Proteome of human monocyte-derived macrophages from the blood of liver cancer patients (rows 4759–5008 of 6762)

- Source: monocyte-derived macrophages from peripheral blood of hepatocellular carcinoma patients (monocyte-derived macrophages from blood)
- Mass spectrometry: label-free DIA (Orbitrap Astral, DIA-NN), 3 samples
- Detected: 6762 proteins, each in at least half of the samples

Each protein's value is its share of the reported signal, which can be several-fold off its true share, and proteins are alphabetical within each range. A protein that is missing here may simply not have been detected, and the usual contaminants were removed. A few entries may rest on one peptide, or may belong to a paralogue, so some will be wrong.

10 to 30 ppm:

| Gene name | Protein |
| --- | --- |
| A0A0B4J203 | receptor protein-tyrosine kinase |
| ACTR5 | Actin-related protein 5 |
| ADAM15 | Disintegrin and metalloproteinase domain-containing protein 15 |
| ADGRV1 | Adhesion G-protein coupled receptor V1 |
| AGAP3 | Arf-GAP with GTPase, ANK repeat and PH domain-containing protein 3 |
| AGL | Glycogen debranching enzyme |
| AGMAT | Guanidino acid hydrolase, mitochondrial |
| AGTRAP | Type-1 angiotensin II receptor-associated protein |
| AHDC1 | Transcription factor Gibbin |
| AIFM2 | Ferroptosis suppressor protein 1 |
| AKAP13 | A-kinase anchor protein 13 |
| ALG6 | Dolichyl pyrophosphate Man9GlcNAc2 alpha-1,3-glucosyltransferase |
| AMY2A | Pancreatic alpha-amylase |
| ANTXR2 | Anthrax toxin receptor |
| ASDURF | ASNSD1 upstream open reading frame protein |
| ATF3 | Cyclic AMP-dependent transcription factor ATF-3 |
| B4E1Z4 | Complement factor B |
| B4GALT3 | Beta-1,4-galactosyltransferase 3 |
| BIN2 | Bridging integrator 2 |
| BLTP2 | Bridge-like lipid transfer protein family member 2 |
| BNIP3 | BCL2/adenovirus E1B 19 kDa protein-interacting protein 3 |
| C5orf22 | UPF0489 protein C5orf22 |
| C7orf50 | Chromosome 7 open reading frame 50 |
| CALCOCO2 | Calcium-binding and coiled-coil domain-containing protein 2 |
| CALHM2 | Calcium homeostasis modulator protein 2 |
| CASC3 | Protein CASC3 |
| CATSPERB | Cation channel sperm-associated auxiliary subunit beta |
| CBFB | Core-binding factor subunit beta |
| CBLL1 | E3 ubiquitin-protein ligase Hakai |
| CC2D1A | Coiled-coil and C2 domain-containing protein 1A |
| CCDC25 | Coiled-coil domain-containing protein 25 |
| CCNK | Cyclin-K |
| CCNY | Cyclin-Y |
| CD180 | CD180 antigen |
| CD46 | Membrane cofactor protein |
| CD68 | Macrosialin |
| CDC23 | Cell division cycle protein 23 homolog |
| CDK9 | Cyclin-dependent kinase 9 |
| CDKN1A | Cyclin-dependent kinase inhibitor 1 |
| CEP85 | Centrosomal protein of 85 kDa |
| CERS5 | Ceramide synthase 5 |
| CFAP44 | Cilia- and flagella-associated protein 44 |
| CFAP46 | Cilia and flagella associated protein 46 |
| CHD7 | Chromodomain-helicase-DNA-binding protein 7 |
| CIAO2A | Cytosolic iron-sulfur assembly component 2A |
| CLCN3 | H(+)/Cl(-) exchange transporter 3 |
| CLN6 | Ceroid-lipofuscinosis neuronal protein 6 |
| CMC4 | Cx9C motif-containing protein 4 |
| CMTM7 | CKLF-like MARVEL transmembrane domain-containing protein 7 |
| CNOT9 | CCR4-NOT transcription complex subunit 9 |
| CNPY4 | Protein canopy homolog 4 |
| COA1 | Cytochrome c oxidase assembly factor 1 homolog |
| COMMD2 | COMM domain-containing protein 2 |
| COMP | Cartilage oligomeric matrix protein |
| CRP | C-reactive protein |
| CRTC2 | CREB-regulated transcription coactivator 2 |
| CTDSP1 | Carboxy-terminal domain RNA polymerase II polypeptide A small phosphatase 1 |
| CTDSPL2 | CTD small phosphatase-like protein 2 |
| CTNNA1 | Catenin alpha-1 |
| CUL3 | Cullin-3 |
| CWC27 | Spliceosome-associated protein CWC27 homolog |
| DENND10P1 | Putative DENN domain-containing protein 10 B |
| DENND3 | DENN domain containing 3 |
| DHRSX | Polyprenol dehydrogenase |
| DLG1 | Discs large MAGUK scaffold protein 1 |
| DNAJC16 | DnaJ homolog subfamily C member 16 |
| DOCK11 | Dedicator of cytokinesis protein 11 |
| DOCK5 | Dedicator of cytokinesis protein 5 |
| DUSP12 | Dual specificity protein phosphatase 12 |
| ECHDC2 | Enoyl-CoA hydratase domain-containing protein 2, mitochondrial |
| EDC3 | Enhancer of mRNA-decapping protein 3 |
| EFCAB14 | EF-hand calcium-binding domain-containing protein 14 |
| EHMT2 | Euchromatic histone lysine methyltransferase 2 |
| EIF2B2 | Translation initiation factor eIF2B subunit beta |
| EIF4G3 | Eukaryotic translation initiation factor 4 gamma 3 |
| EMC6 | ER membrane protein complex subunit 6 |
| EXOC2 | Exocyst complex component 2 |
| EXOC7 | Exocyst complex component 7 |
| F9 | Coagulation factor IX |
| FAM47C | Putative protein FAM47C |
| GABPA | GA-binding protein alpha chain |
| GAL | Galanin peptides |
| GALE | UDP-glucose 4-epimerase |
| GGA3 | ADP-ribosylation factor-binding protein GGA3 |
| GIT2 | GIT ArfGAP 2 |
| GMEB1 | Glucocorticoid modulatory element-binding protein 1 |
| GNA15 | Guanine nucleotide-binding protein subunit alpha-15 |
| GSK3B | Glycogen synthase kinase-3 beta |
| HDC | Histidine decarboxylase |
| HERPUD1 | Homocysteine inducible ER protein with ubiquitin like domain 1 |
| HIKESHI | Protein Hikeshi |
| HMBS | Porphobilinogen deaminase |
| HMG20B | SWI/SNF-related matrix-associated actin-dependent regulator of chromatin subfamily E member 1-related |
| HYI | Putative hydroxypyruvate isomerase |
| ICAM3 | Intercellular adhesion molecule 3 |
| IKBKB | Inhibitor of nuclear factor kappa-B kinase subunit beta |
| IL17RA | Interleukin-17 receptor A |
| IRF2BP2 | Interferon regulatory factor 2-binding protein 2 |
| ITCH | E3 ubiquitin-protein ligase Itchy homolog |
| KALRN | Kalirin |
| KATNA1 | Katanin p60 ATPase-containing subunit A1 |
| KBTBD8 | Kelch repeat and BTB domain containing 8 |
| KHDC4 | KH homology domain-containing protein 4 |
| KIF28P | Kinesin-like protein KIF28P |
| KLC4 | Kinesin light chain 4 |
| KLF16 | Krueppel-like factor 16 |
| L3HYPDH | Trans-3-hydroxy-L-proline dehydratase |
| LIN7C | Protein lin-7 homolog C |
| LPGAT1 | Acyl-CoA:lysophosphatidylglycerol acyltransferase 1 |
| LRP12 | Low-density lipoprotein receptor-related protein 12 |
| LRRC8D | Volume-regulated anion channel subunit LRRC8D |
| LYZ | Lysozyme C |
| MAFF | Transcription factor MafF |
| MAGED1 | Melanoma-associated antigen D1 |
| MAP7D3 | MAP7 domain-containing protein 3 |
| MAPRE2 | Microtubule-associated protein RP/EB family member 2 |
| MARS2 | Methionine--tRNA ligase, mitochondrial |
| MAX | Protein max |
| MCMBP | Mini-chromosome maintenance complex-binding protein |
| MCUB | Calcium uniporter regulatory subunit MCUb, mitochondrial |
| METTL15 | 12S rRNA N(4)-cytidine methyltransferase METTL15 |
| MGST2 | Microsomal glutathione S-transferase 2 |
| MICU2 | Calcium uptake protein 2, mitochondrial |
| MID1IP1 | Mid1-interacting protein 1 |
| MMP24OS | Protein MMP24OS |
| MOB4 | MOB-like protein phocein |
| MT-ND4 | NADH-ubiquinone oxidoreductase chain 4 |
| MTM1 | Myotubularin |
| MTRF1L | Peptide chain release factor 1-like, mitochondrial |
| MTX3 | Metaxin-3 |
| MUL1 | Mitochondrial ubiquitin ligase activator of NFKB 1 |
| MYO18A | Unconventional myosin-XVIIIa |
| MYO5B | Unconventional myosin-Vb |
| NCF1 | Neutrophil cytosol factor 1 |
| NEDD4 | E3 ubiquitin-protein ligase NEDD4 |
| NFYA | Nuclear transcription factor Y subunit alpha |
| NHEJ1 | Non-homologous end-joining factor 1 |
| NISCH | Nischarin |
| NOMO1 | BOS complex subunit NOMO1 |
| NOTCH1 | Neurogenic locus notch homolog protein 1 |
| NPEPL1 | Probable aminopeptidase NPEPL1 |
| NUDCD3 | NudC domain-containing protein 3 |
| ODR4 | Protein odr-4 homolog |
| OSBPL3 | Oxysterol-binding protein-related protein 3 |
| OXR1 | Oxidation resistance protein 1 |
| PACS1 | Phosphofurin acidic cluster sorting protein 1 |
| PARL | Presenilin-associated rhomboid-like protein, mitochondrial |
| PDCL3 | Phosducin-like protein 3 |
| PDE4DIP | Phosphodiesterase 4D interacting protein |
| PHACTR1 | Phosphatase and actin regulator |
| PHF14 | PHD finger protein 14 |
| PHF2 | Lysine-specific demethylase PHF2 |
| PHRF1 | PHD and RING finger domain-containing protein 1 |
| PIGX | GPI alpha-1,4-mannosyltransferase I, stabilizing subunit |
| PIH1D1 | PIH1 domain-containing protein 1 |
| PIPOX | Peroxisomal sarcosine oxidase |
| PLA2G4A | Cytosolic phospholipase A2 |
| PLXNA4 | Plexin-A4 |
| PNO1 | RNA-binding protein PNO1 |
| PPL | Periplakin |
| PPM1B | Protein phosphatase 1B |
| PPM1L | Protein phosphatase 1L |
| PRIM1 | DNA primase small subunit |
| PRPSAP2 | Phosphoribosyl pyrophosphate synthase-associated protein 2 |
| PSMG1 | Proteasome assembly chaperone 1 |
| PTPRK | protein-tyrosine-phosphatase |
| QTRT2 | Queuine tRNA-ribosyltransferase accessory subunit 2 |
| RAB44 | Ras-related protein Rab-44 |
| RAB9B | Ras-related protein Rab-9B |
| RAP2A | Ras-related protein Rap-2a |
| RASAL3 | RAS protein activator like-3 |
| RBPJ | Recombining binding protein suppressor of hairless |
| RFC1 | Replication factor C subunit 1 |
| RFC5 | Replication factor C subunit 5 |
| RGL2 | Ral guanine nucleotide dissociation stimulator-like 2 |
| RIN1 | Ras and Rab interactor 1 |
| RNF31 | E3 ubiquitin-protein ligase RNF31 |
| RPP40 | Ribonuclease P protein subunit p40 |
| RPRD1A | Regulation of nuclear pre-mRNA domain-containing protein 1A |
| RTF2 | Replication termination factor 2 |
| SASH3 | SAM and SH3 domain-containing protein 3 |
| SCFD2 | Sec1 family domain-containing protein 2 |
| SCYL1 | N-terminal kinase-like protein |
| SDHAF3 | Succinate dehydrogenase assembly factor 3, mitochondrial |
| SERPINB6 | Serpin B6 |
| SETD2 | Histone-lysine N-methyltransferase SETD2 |
| SETD3 | Actin-histidine N-methyltransferase |
| SH3TC1 | SH3 domain and tetratricopeptide repeat-containing protein 1 |
| SHKBP1 | SH3KBP1-binding protein 1 |
| SIAE | Sialate O-acetylesterase |
| SLC23A2 | Solute carrier family 23 member 2 |
| SLC25A40 | Mitochondrial glutathione transporter SLC25A40 |
| SLC29A3 | Equilibrative nucleoside transporter 3 |
| SLC39A10 | Zinc transporter ZIP10 |
| SLC4A2 | Anion exchange protein 2 |
| SLC8A1 | Sodium/calcium exchanger 1 |
| SLFN5 | Schlafen family member 5 |
| SMPD1 | Sphingomyelin phosphodiesterase |
| SMPD2 | Sphingomyelin phosphodiesterase 2 |
| SPRED2 | Sprouty-related, EVH1 domain-containing protein 2 |
| SRCAP | Helicase SRCAP |
| SRGAP2 | SLIT-ROBO Rho GTPase-activating protein 2 |
| SRPK1 | SRSF protein kinase 1 |
| ST3GAL1 | CMP-N-acetylneuraminate-beta-galactosamide-alpha-2,3-sialyltransferase 1 |
| STAB1 | Stabilin-1 |
| STOX2 | Storkhead box 2 |
| STX18 | Syntaxin-18 |
| TAF2 | Transcription initiation factor TFIID subunit 2 |
| TBC1D24 | TBC1 domain family member 24 |
| TBC1D5 | TBC1 domain family member 5 |
| TCF20 | Transcription factor 20 |
| TENT4B | Terminal nucleotidyltransferase 4B |
| THEMIS2 | Protein THEMIS2 |
| TKFC | Triokinase/FMN cyclase |
| TMED1 | Transmembrane emp24 domain-containing protein 1 |
| TMEM131 | Transmembrane protein 131 |
| TMEM201 | Transmembrane protein 201 |
| TMEM223 | Transmembrane protein 223 |
| TMEM9B | Transmembrane protein 9B |
| TNPO3 | Transportin-3 |
| TRAM1 | Translocating chain-associated membrane protein 1 |
| TRAPPC8 | Trafficking protein particle complex subunit 8 |
| TREX1 | Three-prime repair exonuclease 1 |
| TSPY26P | Putative testis-specific Y-encoded-like protein 3 |
| TUBB1 | Tubulin beta-1 chain |
| TUBG1 | Tubulin gamma-1 chain |
| TXNDC11 | Thioredoxin domain-containing protein 11 |
| UBE2E1 | Ubiquitin-conjugating enzyme E2 E1 |
| UBE2F | NEDD8-conjugating enzyme UBE2F |
| UBE2O | (E3-independent) E2 ubiquitin-conjugating enzyme |
| UBE4B | Ubiquitin conjugation factor E4 B |
| UQCC4 | Ubiquinol-cytochrome c reductase complex assembly factor 4 |
| VTI1A | Vesicle transport through interaction with t-SNAREs homolog 1A |
| VWA3A | von Willebrand factor A domain-containing protein 3A |
| WASHC2A | WASH complex subunit 2A |
| WASHC5 | WASH complex subunit 5 |
| WDFY1 | WD repeat and FYVE domain-containing protein 1 |
| WDR37 | WD repeat-containing protein 37 |
| WDR44 | WD repeat-containing protein 44 |
| XPO7 | Exportin-7 |
| XPR1 | Solute carrier family 53 member 1 |
| YPEL5 | Protein yippee-like 5 |
| YY2 | Transcription factor YY2 |
| ZBTB43 | Zinc finger and BTB domain-containing protein 43 |
| ZCCHC17 | Zinc finger CCHC domain-containing protein 17 |
| ZCCHC9 | Zinc finger CCHC domain-containing protein 9 |
| ZDHHC6 | Palmitoyltransferase ZDHHC6 |
| ZFTRAF1 | Zinc finger TRAF-type-containing protein 1 |
| ZNF280C | Zinc finger protein 280C |
| ZNRD2 | Protein ZNRD2 |